Title: SERPINB8 (Serpin B8 isoform a) in Sus scrofa

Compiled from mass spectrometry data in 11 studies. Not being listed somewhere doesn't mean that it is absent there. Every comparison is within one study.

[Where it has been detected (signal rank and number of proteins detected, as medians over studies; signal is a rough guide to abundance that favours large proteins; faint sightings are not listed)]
* pancreatic ductal organoids: no. 510 of 8300 (1 study)
* ileal contents: no. 170 of 270 (1 study)
* IPEC-J2 cells: no. 860 of 2000 (1 study)
* granulosa cells: no. 1200 of 3100 (1 study)
* IPEC-J2 cells (Sus scrofa with Salmonella enterica): no. 1100 of 2100 (1 study)
* distal colon: no. 1500 of 3200 (1 study)
* lung: no. 2800 of 6100 (1 study)
* left ventricle: no. 2700 of 5000 (1 study)
* right ventricle: no. 2800 of 5000 (1 study)
* right atrium: no. 2800 of 5200 (1 study)
* lung: no. 2800 of 4600 (1 study)
* anterior pituitary cells: no. 3500 of 6400 (1 study)
* left atrium: no. 3100 of 5200 (1 study)
* liver: no. 3300 of 5600 (1 study)

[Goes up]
* skeletal muscle (tibialis cranialis) of 3.5-month-old pigs | Duchenne muscular dystrophy model (DMD exon 52 deletion) vs wild type | 2.5× (n=3)

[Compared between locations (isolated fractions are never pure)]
* gastrointestinal mucus of adult pig | jejunum vs proximal colon | 1.5× lower (n=3)